== Acp6 – Acid phosphatase 6, lysophosphatidic in Rattus norvegicus [Q4FZU0] ==

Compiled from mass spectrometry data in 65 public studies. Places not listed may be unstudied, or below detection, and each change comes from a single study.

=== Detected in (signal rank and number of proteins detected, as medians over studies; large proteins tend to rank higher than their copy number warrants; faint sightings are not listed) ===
medial prefrontal cortex: rank 420 of 4500 (1 study)
Sertoli cells: rank 470 of 4400 (1 study)
primary hepatocytes: rank 570 of 2200 (1 study)
nucleus accumbens: rank 960 of 5900 (2 studies, 630 to 1300)
spermatocytes: rank 1000 of 4300 (1 study)
brain: rank 980 of 3900 (3 studies, 670 to 1100)
left ventricle: rank 1300 of 5400 (1 study)
liver: rank 1000 of 3500 (9 studies, middle half 900 to 1100)
spermatids: rank 1200 of 4200 (1 study)
spinal cord: rank 1500 of 6700 (2 studies, 790 to 2200)
oligodendrocyte precursor cells: rank 1100 of 3400 (1 study)
bone marrow mesenchymal stromal cells: rank 1600 of 7300 (1 study)
atrial cardiomyocytes: rank 1300 of 4400 (1 study)
R28 cells: rank 1300 of 4200 (1 study)
right atrium: rank 1600 of 5700 (1 study)
right ventricle: rank 1500 of 5300 (1 study)
left atrium: rank 1600 of 5600 (1 study)
neocortex: rank 1200 of 3300 (1 study)
heart: rank 1400 of 4400 (7 studies, 1200 to 2200)
cerebellar white matter: rank 1500 of 4900 (1 study)
heart left ventricle: rank 1300 of 3300 (4 studies, 970 to 1800)
heart primordium: rank 1900 of 7200 (1 study)
cardiomyocytes: rank 1500 of 4000 (3 studies, 1500 to 1900)
cardiomyocyte-neuron co-culture: rank 1200 of 2500 (1 study)
kidney: rank 2100 of 7300 (3 studies, 1600 to 2600)
kidney tubules: rank 1900 of 5900 (1 study)
glomerulus: rank 2000 of 6200 (1 study)
cerebellum molecular layer: rank 1900 of 5100 (1 study)
cardiac fibroblasts: rank 1400 of 2800 (1 study)
lung: rank 2400 of 7600 (2 studies, 2000 to 2700)
prostate: rank 1800 of 3900 (1 study)
primitive heart tube: rank 2500 of 7100 (1 study)
cultured neuronal cells: rank 2400 of 6300 (1 study)
submandibular gland: rank 2100 of 4700 (1 study)
thymus: rank 2000 of 3800 (1 study)
frontal cortex: rank 2500 of 5800 (2 studies, 1800 to 3300)
hippocampus: rank 2400 of 4800 (7 studies, 650 to 3400)
testis: rank 2400 of 4400 (2 studies, 2100 to 2700)
PC12 cells: rank 2200 of 3700 (2 studies, 2000 to 2500)
INS-1 cells: rank 2600 of 5000 (1 study)
trigeminal ganglion: rank 2500 of 4800 (1 study)
medial amygdala: rank 2500 of 4500 (1 study)
neurointermediate lobe of pituitary: rank 3300 of 7400 (2 studies, 2400 to 4200)
cerebral cortex: rank 2500 of 3900 (1 study)
INS-1E cells: rank 4600 of 10000 (1 study)
cortical neurons: rank 3200 of 4700 (1 study)

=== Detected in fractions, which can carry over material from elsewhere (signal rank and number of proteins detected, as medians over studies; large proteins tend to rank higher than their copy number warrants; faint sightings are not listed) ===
liver, microsomes: rank 1600 of 5400 (1 study)

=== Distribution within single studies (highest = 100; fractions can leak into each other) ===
fractions of INS-1E cells: membranes 100, whole 71, nucleus 30, cytoplasm 2

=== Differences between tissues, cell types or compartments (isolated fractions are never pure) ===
Rattus norvegicus INS-1E cells; cytoplasm vs total lysate: 41× lower (n=3)
Rattus norvegicus INS-1E cells; nucleus vs total lysate: 2.5× lower (n=3)
Rattus norvegicus; kidney vs liver: 1.8× lower (n=3)
heart tissue of rats; left atrium vs left ventricle: 1.6× lower (n=3)
Rattus norvegicus; testis vs liver: 1.5× lower (n=3)